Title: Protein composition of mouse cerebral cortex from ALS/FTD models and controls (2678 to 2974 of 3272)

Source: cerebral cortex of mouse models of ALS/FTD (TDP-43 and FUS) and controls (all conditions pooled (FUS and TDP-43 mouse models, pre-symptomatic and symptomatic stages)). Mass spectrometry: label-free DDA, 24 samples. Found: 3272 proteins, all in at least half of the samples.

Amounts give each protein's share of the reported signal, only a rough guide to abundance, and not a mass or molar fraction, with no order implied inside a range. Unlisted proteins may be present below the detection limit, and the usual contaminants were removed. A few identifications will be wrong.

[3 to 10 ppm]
Abhd11 (sn-1-specific diacylglycerol lipase ABHD11)
Abraxas2 (BRISC complex subunit Abraxas 2)
Acbd6 (Acyl-CoA-binding domain-containing protein 6)
Acin1 (Apoptotic chromatin condensation inducer in the nucleus)
Adgrb1 (Adhesion G protein-coupled receptor B1)
Adgrb3 (Adhesion G protein-coupled receptor B3)
Adprs (ADP-ribosylhydrolase ARH3)
Agrn (Agrin)
Akt3 (RAC-gamma serine/threonine-protein kinase)
Amer2 (APC membrane recruitment protein 2)
Apba1 (Amyloid-beta A4 precursor protein-binding family A member 1)
Apip (Methylthioribulose-1-phosphate dehydratase)
Aplp2 (Amyloid beta precursor like protein 2)
Appl2 (DCC-interacting protein 13-beta)
Aprt (Adenine phosphoribosyltransferase)
Arfgef1 (Brefeldin A-inhibited guanine nucleotide-exchange protein 1)
Arhgef12 (Rho guanine nucleotide exchange factor 12)
Arih1 (E3 ubiquitin-protein ligase ARIH1)
Arl6 (ADP-ribosylation factor-like protein 6)
Armc8 (Armadillo repeat-containing protein 8)
Armt1 (Damage-control phosphatase ARMT1)
As3mt (Arsenite methyltransferase)
Atg9a (Autophagy-related protein 9A)
Atl2 (Atlastin-2)
Atl3 (Atlastin-3)
Atxn2 (Ataxin-2)
Atxn2l (Ataxin-2-like protein)
Babam2 (BRISC and BRCA1-A complex member 2)
Bcam (Basal cell adhesion molecule)
Bcap29 (B-cell receptor-associated protein 29)
Bclaf1 (Bcl-2-associated transcription factor 1)
Bcr (Breakpoint cluster region protein)
Cacng2 (Voltage-dependent calcium channel gamma-2 subunit)
Cald1 (Caldesmon 1)
Camsap2 (Calmodulin-regulated spectrin-associated protein 2)
Camsap3 (Calmodulin-regulated spectrin-associated protein 3)
Carhsp1 (Calcium-regulated heat stable protein 1)
Cavin1 (Caveolae-associated protein 1)
Cbs (Cystathionine beta-synthase)
Ccdc177 (Coiled-coil domain-containing protein 177)
Ccsap (Centriole, cilia and spindle-associated protein)
Cd44 (CD44 antigen)
Cd59a (CD59A glycoprotein)
Cd99l2 (CD99 antigen-like protein 2)
Cdc5l (Cell division cycle 5-like protein)
Cdh11 (Cadherin-11)
Cdk14 (Cyclin-dependent kinase 14)
Cdkn1b (Cyclin-dependent kinase inhibitor 1B)
Celf4 (CUGBP Elav-like family member 4)
Cept1 (Choline/ethanolaminephosphotransferase 1)
Cetn2 (Centrin-2)
Cfap36 (Cilia- and flagella-associated protein 36)
Chgb (Secretogranin-1)
Chid1 (Chitinase domain-containing protein 1)
Chkb (Choline/ethanolamine kinase)
Chmp1a (Charged multivesicular body protein 1a)
Chrm1 (Muscarinic acetylcholine receptor M1)
Cirbp (Cold-inducible RNA-binding protein)
Cnot1 (CCR4-NOT transcription complex subunit 1)
Cntf (Ciliary neurotrophic factor)
Col1a1 (Collagen alpha-1(I) chain)
Col1a2 (Collagen alpha-2(I) chain)
Commd6 (COMM domain-containing protein 6)
Comt (Catechol O-methyltransferase)
Cope (Coatomer subunit epsilon)
Cox7a2l (Cytochrome c oxidase subunit 7A2-like, mitochondrial)
Cpox (Oxygen-dependent coproporphyrinogen-III oxidase, mitochondrial)
Csnk1g3/Csnk1g2/Csnk1g1 (Casein kinase I isoform gamma-3)
Ctps1 (CTP synthase 1)
Ctps2 (CTP synthase 2)
Cyth1 (Cytohesin-1)
Dcn (Decorin)
Dek (Protein DEK)
Dgkd (Diacylglycerol kinase delta)
Dhodh (Dihydroorotate dehydrogenase (quinone), mitochondrial)
Diaph1 (Protein diaphanous homolog 1)
Dip2a (Disco-interacting protein 2 homolog A)
Dnajc7 (DnaJ homolog subfamily C member 7)
Dnal1 (Dynein axonemal light chain 1)
Dock9 (Dedicator of cytokinesis protein 9)
Dpm1 (Dolichol-phosphate mannosyltransferase subunit 1)
Drg1 (Developmentally-regulated GTP-binding protein 1)
Eif2a (Eukaryotic translation initiation factor 2A)
Eif2b3 (Translation initiation factor eIF2B subunit gamma)
Elmod1 (ELMO domain-containing protein 1)
Elp1 (Elongator complex protein 1)
Emc3 (ER membrane protein complex subunit 3)
Eml4 (Echinoderm microtubule-associated protein-like 4)
Enah (Protein enabled homolog)
Entpd3 (Ectonucleoside triphosphate diphosphohydrolase 3)
Ero1a (ERO1-like protein alpha)
Extl2 (Exostosin-like 2)
F8a1 (40-kDa huntingtin-associated protein)
Fam234b (Protein FAM234B)
Fbxo22 (F-box only protein 22)
Fhl2 (Four and a half LIM domains protein 2)
Fibp (Acidic fibroblast growth factor intracellular-binding protein)
Flnb (Filamin-B)
Flrt2 (Leucine-rich repeat transmembrane protein FLRT2)
Fry (Protein furry homolog)
Fsd1l (FSD1-like protein)
Fyn (Tyrosine-protein kinase Fyn)
Gba2 (Non-lysosomal glucosylceramidase)
Gcat (2-amino-3-ketobutyrate coenzyme A ligase, mitochondrial)
Gcn1 (Stalled ribosome sensor GCN1)
Gfer (FAD-linked sulfhydryl oxidase ALR)
Gfod1 (Glucose-fructose oxidoreductase domain-containing protein 1)
Gfra2 (GDNF family receptor alpha-2)
Gng5 (Guanine nucleotide-binding protein G(I)/G(S)/G(O) subunit gamma-5)
Golph3 (Golgi phosphoprotein 3)
Gpcpd1 (Glycerophosphocholine phosphodiesterase GPCPD1)
Grn (Progranulin)
Gsdme (Gasdermin-E)
Gstt3 (Glutathione S-transferase theta-3)
Gtf2i (General transcription factor II-I)
Gtpbp1 (GTP-binding protein 1)
Gucy1a1 (Guanylate cyclase soluble subunit alpha-1)
H1-1 (Histone H1.1)
Hdhd5 (Haloacid dehalogenase-like hydrolase domain-containing 5)
Hid1 (Protein HID1)
Hikeshi (Protein Hikeshi)
Hm13 (Signal peptide peptidase)
Hnrnpul1 (Heterogeneous nuclear ribonucleoprotein U-like protein 1)
Hspa13 (Heat shock 70 kDa protein 13)
Iba57 (Iron-sulfur cluster assembly factor IBA57, mitochondrial)
Il1r1 (Interleukin-1 receptor type 1)
Ilk (Scaffold protein ILK)
Inf2 (Inverted formin-2)
Ipo4 (Importin-4)
Itga6 (Integrin alpha-6)
Katnal1 (Katanin p60 ATPase-containing subunit A-like 1)
Kng1 (Kininogen-1)
Lamtor2 (Ragulator complex protein LAMTOR2)
Letmd1 (LETM1 domain-containing protein 1)
Lgmn (Legumain)
Limch1 (LIM and calponin homology domains-containing protein 1)
Lims1 (LIM and senescent cell antigen-like-containing domain protein 1)
Lman2 (Vesicular integral-membrane protein VIP36)
Lpcat4 (Lysophospholipid acyltransferase LPCAT4)
Lrrc40 (Leucine-rich repeat-containing protein 40)
Lsm3 (U6 snRNA-associated Sm-like protein LSm3)
Lsm6 (U6 snRNA-associated Sm-like protein LSm6)
Lysmd2 (LysM and putative peptidoglycan-binding domain-containing protein 2)
Lzic (Protein LZIC)
Mcee (Methylmalonyl-CoA epimerase, mitochondrial)
Mgst1 (Microsomal glutathione S-transferase 1)
Mindy1 (Ubiquitin carboxyl-terminal hydrolase MINDY-1)
Mogs (Mannosyl-oligosaccharide glucosidase)
Mon2 (Protein MON2 homolog)
Mrpl1 (Large ribosomal subunit protein uL1m)
Mrpl4 (Large ribosomal subunit protein uL4m)
Mrpl49 (Large ribosomal subunit protein mL49)
Mrps17 (Small ribosomal subunit protein uS17m)
Mrps2 (Small ribosomal subunit protein uS2m)
Msrb2 (Methionine-R-sulfoxide reductase B2, mitochondrial)
Mtmr1 (Phosphatidylinositol-3-phosphate phosphatase MTMR1)
Mtmr7 (Phosphatidylinositol-3-phosphate phosphatase MTMR7)
Mvd (Diphosphomevalonate decarboxylase)
Myg1 (MYG1 exonuclease)
Naa50 (N-alpha-acetyltransferase 50)
Nat8l (N-acetylaspartate synthetase)
Ndufaf5 (Arginine-hydroxylase NDUFAF5, mitochondrial)
Necab2 (N-terminal EF-hand calcium-binding protein 2)
Nek7 (Serine/threonine-protein kinase Nek7)
Nenf (Neudesin)
Nherf2 (Na(+)/H(+) exchange regulatory cofactor NHE-RF2)
Nid2 (Nidogen-2)
Nmt2 (Glycylpeptide N-tetradecanoyltransferase 2)
Nolc1 (Nucleolar and coiled-body phosphoprotein 1)
Nova2 (RNA-binding protein Nova-2)
Npl (N-acetylneuraminate lyase)
Nqo1 (NAD(P)H dehydrogenase [quinone] 1)
Nrbp2 (Nuclear receptor-binding protein 2)
Nrxn2 (Neurexin-2)
Nt5c2 (Cytosolic purine 5'-nucleotidase)
Nucks1 (Nuclear ubiquitous casein and cyclin-dependent kinase substrate 1)
Nudcd2 (NudC domain-containing protein 2)
Nudt16 (U8 snoRNA-decapping enzyme)
Nup93 (Nuclear pore complex protein Nup93)
Ocrl (Inositol polyphosphate 5-phosphatase OCRL)
Olfm2 (Noelin-2)
Osbpl6 (Oxysterol-binding protein-related protein 6)
P2ry12 (P2Y purinoceptor 12)
Pacs2 (Phosphofurin acidic cluster sorting protein 2)
Pak5 (Serine/threonine-protein kinase PAK 5)
Pam (Peptidyl-glycine alpha-amidating monooxygenase)
Pank4 (4'-phosphopantetheine phosphatase)
Pcdhgc5 (Protocadherin gamma-C5)
Pex19 (Peroxisomal biogenesis factor 19)
Pgap1 (GPI inositol-deacylase)
Pgbd5 (PiggyBac transposable element-derived protein 5)
Phf5a (PHD finger-like domain-containing protein 5A)
Phkb (Phosphorylase b kinase regulatory subunit beta)
Pi4k2a (Phosphatidylinositol 4-kinase type 2-alpha)
Pik3r1 (Phosphatidylinositol 3-kinase regulatory subunit alpha)
Pip4p1 (Type 1 phosphatidylinositol 4,5-bisphosphate 4-phosphatase)
Pitpnb (Phosphatidylinositol transfer protein beta isoform)
Plcd1 (1-phosphatidylinositol 4,5-bisphosphate phosphodiesterase delta-1)
Plgrkt (Plasminogen receptor (KT))
Plppr2 (Phospholipid phosphatase-related protein type 2)
Porcn (Protein-serine O-palmitoleoyltransferase porcupine)
Ppm1g (Protein phosphatase 1G)
Ppp1r14a (Protein phosphatase 1 regulatory subunit 14A)
Prex1 (Phosphatidylinositol 3,4,5-trisphosphate-dependent Rac exchanger 1 protein)
Prkaa1 (5'-AMP-activated protein kinase catalytic subunit alpha-1)
Prkab2 (5'-AMP-activated protein kinase subunit beta-2)
Prrt1 (Proline-rich transmembrane protein 1)
Prune2 (Protein prune homolog 2)
Psme3 (Proteasome activator complex subunit 3)
Ptcd3 (Small ribosomal subunit protein mS39)
Pten (Phosphatidylinositol 3,4,5-trisphosphate 3-phosphatase and dual-specificity protein phosphatase PTEN)
Ptp4a1 (Protein tyrosine phosphatase type IVA 1)
Qars1 (Glutamine--tRNA ligase)
QNG1 (Queuosine 5'-phosphate N-glycosylase/hydrolase)
Rab15 (Ras-related protein Rab-15)
Rabgef1 (Rab5 GDP/GTP exchange factor)
Rad23a (UV excision repair protein RAD23 homolog A)
Ralgapb (Ral GTPase-activating protein subunit beta)
Rasa1 (Ras GTPase-activating protein 1)
Rasgrf1 (Ras-specific guanine nucleotide-releasing factor 1)
Rbbp7 (Histone-binding protein RBBP7)
Rell2 (RELT-like protein 2)
Reps2 (RalBP1-associated Eps domain-containing protein 2)
Rfk (Riboflavin kinase)
Rftn2 (Raftlin-2)
Ric8a (Chaperone Ric-8A)
RtcA (RNA 3'-terminal phosphate cyclase)
Rwdd1 (RWD domain-containing protein 1)
S100a16 (Protein S100-A16)
Sap18 (Histone deacetylase complex subunit SAP18)
Scrg1 (Scrapie-responsive protein 1)
Scyl1 (N-terminal kinase-like protein)
Scyl2 (SCY1-like protein 2)
Sdc4 (Syndecan-4)
Sec24b (SEC24 homolog B, COPII coat complex component)
Sec61a1 (Protein transport protein Sec61 subunit alpha isoform 1)
Sf3b6 (Splicing factor 3B subunit 6)
Shoc2 (Leucine-rich repeat protein SHOC-2)
Slc30a1 (Proton-coupled zinc antiporter SLC30A1)
Slc38a1 (Sodium-coupled neutral amino acid symporter 1)
Slc9a7 (Sodium/hydrogen exchanger 7)
Spag9 (C-Jun-amino-terminal kinase-interacting protein 4)
Spock2 (Testican-2)
Sqstm1 (Sequestosome-1)
Srrm2 (Serine/arginine repetitive matrix protein 2)
Srrt (Serrate RNA effector molecule homolog)
Stk32c (Serine/threonine-protein kinase 32C)
Stk38l (Serine/threonine-protein kinase 38-like)
Stx16 (Syntaxin-16)
Stxbp3 (Syntaxin-binding protein 3)
Tacc1 (Transforming acidic coiled-coil-containing protein 1)
Tamm41 (Phosphatidate cytidylyltransferase, mitochondrial)
Tanc2 (Protein TANC2)
Taok1 (Serine/threonine-protein kinase TAO1)
Tbce (Tubulin-specific chaperone E)
Tdrkh (Tudor and KH domain-containing protein)
Thrap3 (Thyroid hormone receptor-associated protein 3)
Tial1 (Nucleolysin TIAR)
Tmed5 (Transmembrane emp24 domain-containing protein 5)
Tmem121b (Transmembrane protein 121B)
Tmem47 (Transmembrane protein 47)
Tmem50b (Transmembrane protein 50B)
Tmem9b (Transmembrane protein 9B)
Tmx1 (Thioredoxin-related transmembrane protein 1)
Tnpo3 (Transportin-3)
Top2b (DNA topoisomerase 2-beta)
Tpr (Nucleoprotein TPR)
Trappc12 (Trafficking protein particle complex subunit 12)
Trappc13 (Trafficking protein particle complex subunit 13)
Trappc9 (Trafficking protein particle complex subunit 9)
Triap1 (TP53-regulated inhibitor of apoptosis 1)
Trim32 (E3 ubiquitin-protein ligase TRIM32)
Tspan14 (Tetraspanin-14)
Tspan9 (Tetraspanin-9)
Ttc9 (Tetratricopeptide repeat protein 9A)
Tubg1/Tubg2 (Tubulin gamma-1 chain)
Txndc12 (Thioredoxin domain-containing protein 12)
Uap1l1 (UDP-N-acetylhexosamine pyrophosphorylase-like protein 1)
Ube4b (Ubiquitin conjugation factor E4 B)
Ublcp1 (Ubiquitin-like domain-containing CTD phosphatase 1)
Uqcc1 (Ubiquinol-cytochrome c reductase complex assembly factor 1)
Uros (Uroporphyrinogen-III synthase)
Usp15 (Ubiquitin carboxyl-terminal hydrolase 15)
Utrn (Utrophin)
Vamp7 (Vesicle-associated membrane protein 7)
Vps16 (Vacuolar protein sorting-associated protein 16 homolog)
Vps33b (Vacuolar protein sorting-associated protein 33B)
Vps36 (Vacuolar protein-sorting-associated protein 36)
Wasl (Actin nucleation-promoting factor WASL)
Wdfy3 (WD repeat and FYVE domain-containing protein 3)
Wipf3 (WAS/WASL-interacting protein family member 3)
Xpo5 (Exportin-5)
Yars2 (Tyrosine--tRNA ligase, mitochondrial)
Yipf5 (Protein YIPF5)
Znf207 (BUB3-interacting and GLEBS motif-containing protein ZNF207)
Zw10 (Centromere/kinetochore protein zw10 homolog)
Zwint (Outer kinetochore KNL1 complex subunit ZWINT)